Title: Tubulin beta-2A chain (Tubb2a), Rattus norvegicus

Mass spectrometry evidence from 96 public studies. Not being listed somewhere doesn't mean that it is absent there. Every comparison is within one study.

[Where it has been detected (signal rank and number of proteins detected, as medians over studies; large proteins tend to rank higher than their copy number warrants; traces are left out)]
- visual cortex | #2 of 1900 (1 study)
- medial prefrontal cortex | #6 of 4500 (1 study)
- medial amygdala | #14 of 4500 (1 study)
- hippocampus | #19 of 3800 (10 studies, middle half 8 to 81)
- spinal cord | #25 of 5500 (4 studies, 10 to 54)
- frontal cortex | #30 of 5800 (2 studies, 2 to 57)
- neocortex | #32 of 3300 (1 study)
- cerebellar white matter | #40 of 4900 (1 study)
- cerebellum molecular layer | #41 of 5100 (1 study)
- prostate | #47 of 3900 (1 study)
- brain | #46 of 3300 (7 studies, 9 to 140)
- periodontal ligament | #38 of 600 (1 study)
- nucleus accumbens | #130 of 5900 (2 studies, 87 to 170)
- cerebral cortex | #110 of 3900 (1 study)
- glomerulus | #140 of 6200 (1 study)
- retina | #44 of 520 (2 studies, 43 to 46)
- kidney tubules | #170 of 5900 (1 study)
- spleen | #110 of 2600 (1 study)
- primary hepatocytes | #120 of 2200 (1 study)
- spinal dorsal horn | #120 of 1700 (1 study)
- lung | #230 of 3900 (2 studies, 180 to 280)
- neurointermediate lobe of pituitary | #330 of 7400 (2 studies, 150 to 520)
- INS-1 cells | #300 of 5000 (1 study)
- cultured neuronal cells | #350 of 6300 (1 study)
- blood | #190 of 1400 (1 study)
- INS-1E cells | #420 of 6300 (2 studies, 310 to 530)
- testis | #360 of 3100 (3 studies, 230 to 370)
- cortical neurons | #370 of 3300 (2 studies, 5 to 740)
- bone marrow mesenchymal stromal cells | #600 of 7300 (1 study)
- PC12 cells | #490 of 3700 (2 studies, 200 to 780)
- kidney | #580 of 5100 (5 studies, 270 to 770)
- skeletal muscle | #490 of 2600 (2 studies, 440 to 540)
- liver | #560 of 3000 (10 studies, middle half 410 to 720)
- heart left ventricle | #680 of 3300 (2 studies, 570 to 790)
- RCS cells | #680 of 3400 (1 study)
- right ventricle | #860 of 5300 (1 study)
- cardiomyocytes | #750 of 4000 (3 studies, 42 to 940)
- NR8383 cells | #430 of 1200 (1 study)
- liver microtissues | #370 of 880 (1 study)
- left atrium | #960 of 5600 (1 study)
- Sertoli cells | #910 of 4400 (1 study)
- heart ventricle | #640 of 2100 (1 study)
- right atrium | #1100 of 5700 (1 study)
- left ventricle | #1100 of 5400 (1 study)
- astrocytes | #940 of 3700 (1 study)
- heart | #900 of 3100 (10 studies, middle half 610 to 1100)
- C6 cells | #600 of 1300 (1 study)
- lateral septum | #1100 of 3800 (1 study)
- biotube graft | #860 of 1600 (1 study)
- urine | #1100 of 1900 (1 study)
- cardiomyocyte-neuron co-culture | #1300 of 2500 (1 study)
- atrial cardiomyocytes | #1900 of 4400 (1 study)
- spermatocytes | #1900 of 4300 (1 study)
- thymus | #2200 of 3800 (1 study)
- spermatids | #2500 of 4200 (1 study)
- heart primordium | #3900 of 7200 (1 study)
- primitive heart tube | #4000 of 7100 (1 study)

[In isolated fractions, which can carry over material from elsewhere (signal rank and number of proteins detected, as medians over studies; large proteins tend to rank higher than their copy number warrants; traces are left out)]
- cultured neurons, membranes | #10 of 2300 (1 study)
- L6 myoblasts, membranes | #67 of 6200 (1 study)
- frontal cortex, synaptosomes | #88 of 6700 (1 study)
- liver, microsomes | #93 of 5400 (1 study)
- INS-1E cells, cytoplasm | #110 of 6800 (1 study)
- brain, synaptic vesicles | #120 of 2300 (2 studies, 71 to 160)
- prefrontal cortex, synaptosomes | #110 of 1800 (1 study)
- right ventricle, mitochondria | #150 of 2500 (1 study)
- INS-1E cells, nucleus | #470 of 9300 (1 study)
- NR8383 cells, culture medium | #180 of 780 (1 study)
- prefrontal cortex, non-synaptic mitochondria | #210 of 960 (1 study)
- prefrontal cortex, cytosol | #250 of 1200 (2 studies, 210 to 300)
- spermatids, manchette | #340 of 1700 (1 study)
- INS-1E cells, membranes | #820 of 9300 (1 study)
- striatum, membranes | #480 of 2400 (1 study)
- hippocampus, synaptoneurosomes | #940 of 3800 (1 study)

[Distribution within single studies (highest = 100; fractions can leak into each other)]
- brain 100, spleen 17, lung 13, kidney 12, down to skeletal muscle 6
- brain 100, testis 15, kidney 12, liver 9
- tumor cell spheroids 100, angiotumoroids 75, microvascular fragment spheroids 48
- fractions of INS-1E cells: cytoplasm 100, nucleus 31, whole 30, membranes 11

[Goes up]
- angiotumoroid (tumor cells plus microvascular fragments) vs microvascular fragment spheroid — angiotumoroids of primary rat breast tumor cells co-cultured with adipose-derived microvascular fragments in low-attachment culture vs spheroids of rat adipose-derived microvascular fragments grown in low-attachment culture — 1.5× (n=4)

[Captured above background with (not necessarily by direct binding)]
- Flag-TSC22D1 pull-down vs Flag vector control, both at 2 mM glucose — anti-FLAG pull-downs from rat INS-1E cells transfected with Flag-TSC22D1 or empty Flag vector vs anti-FLAG pull-downs from rat INS-1E cells transfected with empty Flag vector — 3.4× (n=3)

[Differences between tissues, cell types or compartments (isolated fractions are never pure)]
- synaptic vesicle fraction vs synaptosome fraction — Rattus norvegicus brain — 7.9× lower (n=3)
- brain vs liver — Rattus norvegicus — 11× higher (n=3)
- defect callus with scaffold vs contralateral bone, non-diabetic rats, 21 days — femoral bone tissue of rats — 1.8× higher (n=4)
- defect callus with scaffold vs contralateral bone, diabetic rats, 21 days — femoral bone tissue of rats — 1.5× higher (n=4)
- cytoplasm vs total lysate — Rattus norvegicus INS-1E cells — 2.4× higher (n=3)
- membrane fraction vs total lysate — Rattus norvegicus INS-1E cells — 3.3× lower (n=3)
- liver vs brain — Rattus norvegicus — 11× lower (n=8, technical repeats)
- leg muscle vs kidney — Rattus norvegicus — 1.8× lower (n=4)
- testis vs liver — Rattus norvegicus — 1.8× higher (n=3)